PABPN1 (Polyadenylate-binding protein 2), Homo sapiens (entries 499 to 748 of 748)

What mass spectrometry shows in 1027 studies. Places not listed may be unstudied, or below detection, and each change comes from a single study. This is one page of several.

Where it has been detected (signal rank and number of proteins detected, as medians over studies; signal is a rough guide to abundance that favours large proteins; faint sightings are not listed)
- triple-negative breast cancer cells; #1400 of 2300 (1 study)
- endometrium; #1800 of 4000 (1 study)
- VM-Cub-1 cells; #1400 of 2400 (1 study)
- UPMD2 cells; #1600 of 3200 (1 study)
- coronary artery smooth muscle cells; #1700 of 3600 (2 studies, 1600 to 1900)
- LX-2 cells; #2500 of 7300 (2 studies, 1400 to 3600)
- RCC4 cells; #2300 of 6300 (1 study)
- RPE1 cells; #1600 of 3000 (4 studies, 790 to 2000)
- hepatic stellate cells; #2300 of 6400 (1 study)
- foreskin fibroblasts; #2100 of 5100 (2 studies, 1900 to 2300)
- GP2d cells; #2400 of 6700 (1 study)
- hepatocytes; #1900 of 4100 (2 studies)
- Tig120 fibroblasts; #1700 of 3500 (1 study)
- thyroid; #1300 of 1900 (1 study)
- H226 cells; #1700 of 3100 (1 study)
- glioma stem cells; #2200 of 5300 (2 studies, 2100 to 2300)
- prostate; #1500 of 2500 (1 study)
- cerebellum; #1900 of 3700 (4 studies, 1100 to 2100)
- sensorimotor cortex; #1700 of 3200 (1 study)
- myoblasts; #1800 of 3400 (1 study)
- intestinal epithelial cell monolayers; #2300 of 5500 (1 study)
- germinal vesicle oocytes; #2400 of 6000 (1 study)
- macrophages; #1900 of 3900 (1 study)
- exocrine pancreas parenchyma; #2400 of 5900 (1 study)
- carotid atherosclerotic plaque; #2000 of 4400 (1 study)
- ReN-derived astrocytes; #1500 of 2300 (1 study)
- middle temporal gyrus; #1800 of 3200 (1 study)
- AsPC-1 cells; #2200 of 5300 (2 studies, 1300 to 3200)
- GSC456 glioblastoma stem cells; #2600 of 7000 (1 study)
- high-grade glioma; #1800 of 3500 (2 studies, 690 to 3000)
- dermal microvascular endothelial cells; #2500 of 6500 (1 study)
- A549-hACE2 cells; #2600 of 6700 (1 study)
- craniopharyngioma; #1900 of 3600 (1 study)
- monocytes (Homo sapiens with Zika virus); #1700 of 2800 (1 study)
- A549-hACE2 cells (Homo sapiens with Severe acute respiratory syndrome coronavirus 2); #2600 of 6700 (1 study)
- alveolar type 2 epithelial cells; #1600 of 2600 (1 study)
- placental villi (Homo sapiens with Zika virus); #1800 of 3200 (1 study)
- breast; #1600 of 2600 (3 studies, 510 to 2100)
- trophoblast stem cells; #2300 of 5200 (2 studies, 2200 to 2400)
- ACH-3P cells; #1600 of 2600 (1 study)
- low-grade serous ovarian carcinoma cell lines; #2400 of 5500 (1 study)
- myoblasts (Homo sapiens with Zika virus); #1800 of 3300 (1 study)
- SNU-C5 cells (Homo sapiens with Escherichia coli); #3100 of 9100 (1 study)
- hepatocyte spheroids; #1800 of 3100 (2 studies)
- olfactory neuroepithelial cells; #1800 of 2900 (1 study)
- cancer-associated fibroblasts; #2700 of 6700 (2 studies, 1200 to 4200)
- pelvis bone marrow; #2400 of 5500 (1 study)
- hTERT RPE-1 cells; #2900 of 7800 (2 studies, 1500 to 4300)
- SNU-C5 cells; #3000 of 8000 (1 study)
- BT12 cells; #1600 of 2400 (1 study)
- skeletal muscle myotubes; #2000 of 3400 (2 studies)
- vertebra bone marrow; #2500 of 5400 (1 study)
- synovial membrane; #2800 of 7000 (1 study)
- UPMM3 cells; #2000 of 3200 (1 study)
- UPMM2 cells; #1900 of 3000 (1 study)
- ileum; #2100 of 3500 (1 study)
- left ventricle myocardium; #1900 of 2800 (1 study)
- liver spheroids; #2700 of 5900 (1 study)
- A549-ACE2 cells (Homo sapiens with Severe acute respiratory syndrome coronavirus 2); #2800 of 6000 (2 studies, 2100 to 3400)
- A549 cells (Homo sapiens with Influenza B virus); #2600 of 5300 (1 study)
- prefrontal cortex; #3300 of 8500 (1 study)
- MDA-MB-231-LM2 cells; #2700 of 5600 (1 study)
- lung microvascular endothelial cells; #2500 of 4600 (1 study)
- heart left ventricle; #3000 of 6800 (2 studies, 2900 to 3100)
- placenta barrier model; #3100 of 7000 (1 study)
- ES-2 cells; #2600 of 4800 (1 study)
- left ventricle; #2600 of 5000 (3 studies, 2600 to 2900)
- anterior lens capsule; #2700 of 5500 (1 study)
- brown adipocytes; #2000 of 3100 (1 study)
- bone marrow mesenchymal stem cells; #2400 of 4000 (1 study)
- RERF-LC-KJ cells; #2100 of 3300 (1 study)
- NIH:OVCAR-3 cells; #2600 of 4900 (1 study)
- right atrial appendage; #2400 of 3900 (1 study)
- pancreatic stroma; #2800 of 5300 (1 study)
- HCCLM3 cells; #3000 of 5800 (1 study)
- right atrium; #2900 of 5200 (2 studies, 2800 to 2900)
- cerebral cortex; #3000 of 5600 (3 studies, 1800 to 3700)
- white matter; #2400 of 3600 (1 study)
- paraganglioma; #2400 of 3500 (1 study)
- HPAC cells; #3200 of 6100 (1 study)
- kidney tubulointerstitium; #3400 of 6800 (1 study)
- hippocampus; #2900 of 5000 (2 studies, 2600 to 3200)
- cancer cell lines; #3400 of 6900 (2 studies, 2900 to 3900)
- temporal cortex; #2900 of 4800 (2 studies, 2700 to 3100)
- HEK293T cells (Homo sapiens with Severe acute respiratory syndrome coronavirus 2); #3000 of 5200 (1 study)
- skeletal muscle; #2600 of 3900 (2 studies, 2100 to 3200)
- kidney cortex; #3400 of 6200 (1 study)
- CA1 region of hippocampus; #3200 of 5300 (1 study)
- K029A cells; #3400 of 6300 (1 study)
- cervical squamous cell carcinoma cells; #3500 of 6300 (1 study)
- left atrium; #3200 of 5300 (1 study)
- aortic smooth muscle cells; #3200 of 5300 (1 study)
- Panc 10.05 cells; #3300 of 5500 (1 study)
- sperm; #3900 of 6300 (2 studies, 2100 to 5800)
- head and neck squamous cell carcinoma tumor; #4800 of 9200 (1 study)
- organotypic epidermis; #4600 of 6700 (1 study)

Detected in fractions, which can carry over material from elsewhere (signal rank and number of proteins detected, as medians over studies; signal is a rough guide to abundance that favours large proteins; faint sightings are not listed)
- U2OS cells, chromatin; #120 of 3600 (2 studies, 90 to 150)
- foreskin fibroblasts, nucleus; #200 of 4500 (1 study)
- U2OS cells, nucleus; #170 of 3100 (1 study)
- REH cells, nucleus; #140 of 1400 (1 study)
- BEAS-2B cells, nucleus; #240 of 3600 (1 study)
- naive pluripotent stem cells, chromatin; #350 of 5600 (1 study)
- BLaER1 cells, chromatin; #360 of 4800 (1 study)
- SU-DHL-5 cells, chromatin; #320 of 3400 (1 study)
- rhabdomyosarcoma cells, membranes; #370 of 4500 (1 study)
- HEK293 cells, nucleus; #210 of 1200 (1 study)
- HAP1 cells, nucleus; #290 of 2400 (1 study)
- Jurkat cells, nucleus; #270 of 1900 (1 study)
- HEK293T cells, microsomes; #530 of 6400 (1 study)
- HEK293 cells, Sarkosyl-soluble fraction; #390 of 3300 (1 study)
- HCT116 cells, nucleus; #400 of 3100 (2 studies, 100 to 700)
- breast cancer cell lines, culture medium; #300 of 1500 (1 study)
- U2OS cells, microtubule-enriched residue; #430 of 2800 (1 study)
- KBM-7 cells, chromatin; #470 of 3200 (1 study)
- NGP cells, plasma membrane; #640 of 5500 (1 study)
- HD-MB03 cells, nucleus; #410 of 2200 (1 study)
- HEK293F cells, sucrose cushion pellet; #450 of 2000 (1 study)
- kidney organoids, extracellular matrix; #600 of 3500 (1 study)
- coronary artery endothelial cells, nucleus; #340 of 1200 (1 study)
- HL-60 cells, nucleus; #370 of 1300 (1 study)
- HEK293 cells, chromatin; #740 of 4500 (1 study)
- engineered vascular tissue, ECM-enriched extract (guanidine); #1000 of 7800 (1 study)
- MIA PaCa-2 cells, membranes; #540 of 2300 (1 study)
- hippocampus, lysis buffer extract; #750 of 4300 (1 study)
- pancreatic cancer cell lines, culture medium; #760 of 4100 (1 study)
- lung cancer cell lines, culture medium; #810 of 4100 (1 study)
- frontal cortex, sarkosyl-insoluble fraction; #600 of 2100 (1 study)
- colorectal cancer cell lines, culture medium; #840 of 4100 (1 study)
- RPE1 cells, chromatin; #910 of 4600 (1 study)
- retina, lysis buffer extract; #900 of 4400 (1 study)
- NCI-H358 tumoroids, extracellular matrix extract; #680 of 2500 (1 study)
- MCF7 cells, extracellular vesicles; #710 of 2600 (1 study)
- kidney organoids, cellular fraction; #900 of 4100 (1 study)
- HCT116 cells, cytoplasm; #820 of 3200 (1 study)
- iPSC-derived motor neurons, synaptosomes; #850 of 3300 (1 study)
- KG-1a cells, SMA-resistant membranes; #780 of 2700 (1 study)
- pancreatic ductal adenocarcinoma cells, secretome; #850 of 3100 (1 study)
- glioblastoma cells, mitochondria-associated membranes; #1300 of 7500 (1 study)
- iPSC-derived cardiac fibroblast matrix, decellularized extracellular matrix; #1200 of 5700 (1 study)
- K562 cells, lysosomes; #990 of 3700 (1 study)
- angular gyrus, sarkosyl-insoluble fraction; #1400 of 7500 (1 study)
- cancer-associated fibroblasts, culture medium; #1100 of 4100 (1 study)
- K562 cells, NP-40-soluble fraction; #1200 of 5400 (1 study)
- virions (Zaire ebolavirus with Homo sapiens); #980 of 3300 (1 study)
- PC-3 cells, membranes; #1300 of 4600 (1 study)
- hippocampus, RIPA buffer extract; #1200 of 4200 (1 study)
- Huh7 cells, nucleus; #1300 of 4200 (1 study)
- engineered vascular tissue, soluble extract; #1900 of 8100 (1 study)

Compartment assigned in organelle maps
- nucleus; U2OS cells, Flp-In 293 cells, HEK293 cells, iNeurons, CFBE41o- cells
- nucleosol; HCC827 cells, MCF7 cells

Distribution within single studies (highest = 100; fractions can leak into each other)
- embryoid bodies 100, induced pluripotent stem cells 80, foreskin fibroblasts 39
- embryoid bodies 100, embryonic stem cells 89, foreskin fibroblasts 53
- embryoid bodies 100, embryonic stem cells 97, foreskin fibroblasts 50
- SU.86.86 cells 100, COR-L24 cells 76, KYSE-270 cells 61, TT cells 35
- embryonic stem cells 100, 2102Ep cells 71, foreskin fibroblasts 33
- induced pluripotent stem cells 100, iPSC-derived endothelial cells 26, HUVEC 22
- HepG2 cells 100, HuH-1 cells 90, Hep3B cells 81, Huh7 cells 74, down to PLC/PRF/5 cells 46
- SW1990 cells 100, PANC-1 cells 62, MIA PaCa-2 cells 50, AsPC-1 cells 39, down to Panc 10.05 cells 30
- HepG2 cells 100, HuH-1 cells 91, PH5CM-LTb1 cells 86, Hep3B cells 80, down to PLC/PRF/5 cells 46
- NCI-H1975 cells culture medium 100, NCI-H23 cells culture medium 85, NCI-H1437 cells culture medium 39
- fractions of neural stem cells: nucleus 100, whole 33, cytosol 27
- fractions of HEK293T cells: microsomes 100, REEP5-positive ER membrane vesicles 43, whole 35
- fractions of HEK293T cells: microsomes 100, whole 19, SEC61b-positive ER membrane vesicles 19

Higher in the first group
- vemurafenib (24 h) vs untreated, in human A375 melanoma cells: 2x (n=3)
- HIV-1 and SARS-CoV-2 co-infection vs mock, in primary human brain astrocytes cultured from healthy cortical tissue: 1.7x (n=3)
- 24 h after induction vs uninduced, both DMSO vehicle, in chromatin fraction of human BLaER1 cells: 1.6x (n=3)
- 7 days storage vs immediate processing, citrate tube, in large extracellular vesicles isolated from blood plasma of healthy adults: quantified only in Citrate 7 d (n=3)
- invasive carcinoma vs FOXJ1-negative epithelium, in laser-microdissected epithelial cells from human fallopian tube lesions and high-grade serous carcinoma: 1.5x (n=6)
- day 5 vs day 3 of doxycycline-induced NGN3 differentiation, in human NGN3-inducible iPSC-derived neurons (NGN3m line) differentiated in culture: 1.6x (n=3)
- doxycycline-induced expanded PABPN1 (Ala16) vs vehicle, in cytosolic fraction of human MB135 myoblasts with inducible PABPN1 Ala16: 5.9x (n=3)
- doxycycline-induced expanded PABPN1 (Ala16) vs vehicle, in soluble nuclear fraction of human MB135 myoblasts with inducible PABPN1 Ala16: 12x (n=3)
- doxycycline-induced expanded PABPN1 (Ala16) vs vehicle, in insoluble fraction of human MB135 myoblasts with inducible PABPN1 Ala16: 10x (n=3)
- formalin-fixed paraffin-embedded vs fresh frozen preservation, in WHO grade I meningioma tumour tissue from patients: 2x (n=8)
- acinar cell carcinoma vs normal, in formalin-fixed paraffin-embedded pancreas tissue from people: 2.4x (n=9)
- pancreatoblastoma vs normal, in formalin-fixed paraffin-embedded pancreas tissue from people: 3.1x (n=9)
- synovial sarcoma vs undifferentiated pleomorphic sarcoma, in formalin-fixed paraffin-embedded soft tissue sarcoma tumours from patients: 1.6x (n=8)
- oxaliplatin vs untreated, both with OGT knockdown, in human SW620 colorectal cancer cells: 1.5x (n=3)
- semantic dementia vs non-demented controls, in laser-microdissected grey matter of temporal cortex from human post-mortem brain: 1.5x (n=22)
- Sertoli cell only syndrome vs obstructive azoospermia with normal spermatogenesis, in formalin-fixed paraffin-embedded testis biopsies from men with azoospermia: 2.3x (n=9)

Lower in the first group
- cortical organoids (IDMA medium) vs undifferentiated iPSCs, in 10-week cortical organoids differentiated from human induced pluripotent stem cells vs human induced pluripotent stem cells (UCLiOO017-A-1 line): 2.3x (n=3)
- cortical organoids (BrainPhys medium) vs undifferentiated iPSCs, in 10-week cortical organoids differentiated from human induced pluripotent stem cells vs human induced pluripotent stem cells (UCLiOO017-A-1 line): 2.8x (n=3)
- 60 days of differentiation vs undifferentiated stem cells, in human neocortex-derived neuroepithelial stem cell cultures: 3.7x (n=3)
- 120 days of differentiation vs undifferentiated stem cells, in human neocortex-derived neuroepithelial stem cell cultures: 1.7x (n=2)
- MG132 vs DMSO in cysteine-free medium, in human HEK293T cells: 1.7x (n=4)
- day 12 of hepatogenic differentiation vs day 0 undifferentiated, in human induced pluripotent stem cells undergoing hepatogenic differentiation: 3.1x (n=4)
- day 12 of HC3X differentiation vs day 0 undifferentiated, in human induced pluripotent stem cells undergoing hepatogenic differentiation: 4.2x (n=4)
- day 20 of HC3X differentiation vs day 0 undifferentiated, in human induced pluripotent stem cells undergoing hepatogenic differentiation: 5.4x (n=4)
- miR-940 overexpression vs control pre-miR transfection, in human HT-1080 fibrosarcoma cells: 1.7x (n=4)
- Ngn2-induced neurons (18 days) vs hiPSCs, in human hiPSC-derived Ngn2-induced neurons vs human hiPSCs: 2.3x (n=2)
- 9 days of differentiation vs undifferentiated iPSCs, in human iPSC-derived NGN2-induced glial-free excitatory neurons (igNeurons) differentiated from iPSCs: 1.6x (n=3)
- day 40 neurons vs undifferentiated iPSCs, in human iPSC-derived NGN2-induced glial-free excitatory neurons (igNeurons) differentiated from iPSCs: 1.8x (n=3)
- day 14 of neuronal induction vs undifferentiated iPSCs, in human iPSC-derived cells carrying doxycycline-inducible NGN2, cultured feeder-free: 1.6x (n=3)
- iPSC-derived endothelial cells (day 21) vs undifferentiated iPSCs, in human iPSC-derived endothelial cells vs human induced pluripotent stem cells: 3.1x (n=3)
- day 10 of neuronal differentiation vs undifferentiated iPSCs, in human KOLF2.1J iPSCs differentiated into neurons in culture: 5.6x (n=5)
- day 14 of neuronal differentiation vs undifferentiated iPSCs, in human KOLF2.1J iPSCs differentiated into neurons in culture: 5x (n=5)
- day 21 of neuronal differentiation vs undifferentiated iPSCs, in human KOLF2.1J iPSCs differentiated into neurons in culture: 8.2x (n=5)
- day 28 of neuronal differentiation vs undifferentiated iPSCs, in human KOLF2.1J iPSCs differentiated into neurons in culture: 5.8x (n=5)
- MYLIP knockdown vs non-targeting control, in lysosomes isolated by Lyso-IP from human K562 CRISPRi cells (total lysosomal extract): 1.4x (n=3)
- ATP6V1E1 knockdown vs non-targeting control, in lysosomes isolated by Lyso-IP from human K562 CRISPRi cells (total lysosomal extract): 2.4x (n=3)
- palbociclib (7 days) vs DMSO, in serum-containing medium, in human MDA-MB-231 breast cancer cells: 2.5x (n=2)
- palbociclib (7 days) vs DMSO, serum-free medium for the last 24 h, in human MDA-MB-231 breast cancer cells: 1.7x (n=3)
- CPYPP (10 µM, 24 h) vs untreated, in human MDA-MB-435 cells: 1.7x (n=2)
- ONECUT2 induction with doxycycline vs uninduced, in human NCI-H510 small cell lung cancer cells with doxycycline-inducible ONECUT2: 1.6x (n=4)
- PC3 prostate cancer cells vs benign RWPE-1 cells, both in MEM, in human PC3 prostate cancer cells vs human RWPE-1 benign prostate epithelial cells: 1.9x (n=3)
- day 8 vs day 0 of neuronal induction, 2D culture, in human ReNcell neural stem cells differentiated into neurons: 1.5x (n=2)
- day 18 vs day 0 of neuronal induction, 2D culture, in human ReNcell neural stem cells differentiated into neurons: 1.9x (n=2)
- day 3 vs day 0 of neuronal induction, 3D culture, in human ReNcell neural stem cells differentiated into neurons: 1.5x (n=2)
- day 8 vs day 0 of neuronal induction, 3D culture, in human ReNcell neural stem cells differentiated into neurons: 1.4x (n=2)
- day 18 vs day 0 of neuronal induction, 3D culture, in human ReNcell neural stem cells differentiated into neurons: 1.5x (n=2)
- palbociclib alone (enlarged) vs palbociclib plus Torin1 for 6 days, in human RPE1 cells arrested in G1 with palbociclib: 1.3x (n=3)
- 2 days after wounding vs 1 day after wounding, in full-thickness skin biopsies from leg wounds of healthy older adults: 1.4x (n=14)
- temozolomide for 6 days vs untreated, in human U251 glioblastoma cells under continuous temozolomide treatment: 1.6x (n=5)
- aging vs control, in human WI-38 fibroblast cells: 2.1x
- miR-141 overexpression vs scrambled control, in human WPMY-1 prostate stromal cells: 1.8x (n=3)

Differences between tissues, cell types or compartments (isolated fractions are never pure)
- embryonal carcinoma cells vs foreskin fibroblasts, in Homo sapiens: 2.3x higher (n=3)
- cancer-associated fibroblasts vs cancer cell lines, in Homo sapiens: 2.2x lower (n=3)
- nucleus vs cytosol, resting cells, in Homo sapiens CD4+ T cells: 4.8x higher (n=3)
- CD8+ T cells vs B cells, in Homo sapiens: 2.1x lower (n=4)
- isolated cerebral vessels vs bulk cortical tissue, in cortical brain tissue of healthy adult humans: 2.1x higher (n=4)
- embryonic stem cells vs foreskin fibroblasts, in Homo sapiens: 2.9x higher (n=3)
- fibroblasts vs iPSCs, in Homo sapiens: 2.1x lower (n=3)
- foreskin fibroblasts vs H9 embryonic stem cells, in Homo sapiens: 1.7x lower (n=3)
- foreskin fibroblasts vs HS980 embryonic stem cells, in Homo sapiens: 1.9x lower (n=3)
- nuclear vs cytoplasmic fraction, mock-infected, in Homo sapiens foreskin fibroblasts: 42x higher (n=3)
- microsomes vs cell lysate, in human HEK293T cells expressing cleavable epitope-tagged REEP5: 2.7x higher (n=3)
- microsomes vs cell lysate, in human HEK293T cells expressing cleavable epitope-tagged SEC61b: 4.6x higher (n=3)
- HUVECs vs iPSCs, in Homo sapiens: 3.5x lower (n=3)
- neurites vs somata, wild-type ZNF804A, in Homo sapiens iPSC-derived cortical neurons: 1.7x lower (n=5)
- KURAMOCHI vs NIHOVCAR3 cells, in Homo sapiens: 1.6x higher (n=6)
- CD44-negative GLAST-negative oligodendrocyte-like cells vs CD44-positive GLAST-positive astrocyte-like cells, in sorted cells of the IDH1-mutant astrocytoma-derived line LGG275 after growth factor withdrawal: 1.5x higher (n=3)
- nucleus vs whole cell input, in human neural stem cells: 3x higher (n=4)
- nucleus vs cytosol, in human neural stem cells: 3.6x higher (n=4)
- RKO cells vs iPSCs, in Homo sapiens: 1.5x lower (n=3)
- small extracellular vesicles vs cell lysate, in human SW480 colorectal cancer cells: quantified only in SW480 lysate (n=3)
- small membrane-bound remnants vs cell lysate, in human SW480 colorectal cancer cells: 2.4x lower (n=3)
- small membrane-bound remnants vs cell lysate, in human SW620 colorectal cancer cells: 2x lower (n=3)

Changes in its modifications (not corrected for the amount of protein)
- S150 phosphorylation (Q86U42): DYRK1B-SFB overexpression (doxycycline, 36 h) vs DYRK1B control line, in human RPE1 epithelial cells: 1.7x higher (n=2)
- S150 phosphorylation (Q86U42): DYRK1A(WT)-SFB overexpression vs parental, in human RPE-1 retinal pigment epithelial cells: 2.9x higher (n=4)
- S150 phosphorylation (Q86U42): kinase-dead DYRK1A(K188R)-SFB vs wild-type DYRK1A-SFB overexpression, in human RPE-1 retinal pigment epithelial cells: 3.2x lower (n=4)
- S150 phosphorylation (Q86U42): 2 µM rosiglitazone vs solvent control, in differentiated human SGBS adipocytes at day 12: 4.3x higher (n=4)
- S150 phosphorylation (Q86U42): LB-100 (4 µM, 12 h) vs untreated, in human SW-480 colorectal adenocarcinoma cells: 1.8x lower (n=4)
- S19 phosphorylation (Q86U42): 10% serum (10 min) vs untreated, in human cardiac myocytes (HCM) in culture: 1.5x higher (n=4)
- S19 phosphorylation (Q86U42): SCF (8 min) vs untreated, in human skin-derived mast cells cultured from skin: 1.6x higher (n=3)
- S19 phosphorylation (Q86U42): SCF (30 min) vs untreated, in human skin-derived mast cells cultured from skin: 2.1x higher (n=3)
- S19 phosphorylation (Q86U42): SCF (8 min) vs untreated, in human skin-derived mast cells cultured from foreskin tissue: 1.6x higher (n=3)
- S19 phosphorylation (Q86U42): SCF (30 min) vs untreated, in human skin-derived mast cells cultured from foreskin tissue: 2.1x higher (n=3)
- S19 phosphorylation (Q86U42): LB-100 (4 µM, 12 h) vs untreated, in human SW-480 colorectal adenocarcinoma cells: 3.8x higher (n=4)
- S95 phosphorylation (Q86U42): hypoxia and glucose deprivation vs normoxia and glucose-replete, in human 5637 bladder cancer cells: 2.1x higher (n=3)
- S95 phosphorylation (Q86U42): orthochromatic stage vs polychromatophilic stage, in FACS-sorted erythroid cells from in vitro differentiation of human CD34+ hematopoietic stem and progenitor cells: 2.2x higher (n=4)
- S95 phosphorylation (Q86U42): 10 uM doxorubicin for 60 min vs untreated, control siRNA, in nuclear fraction of human U2OS osteosarcoma cells: 7.6x higher (n=2)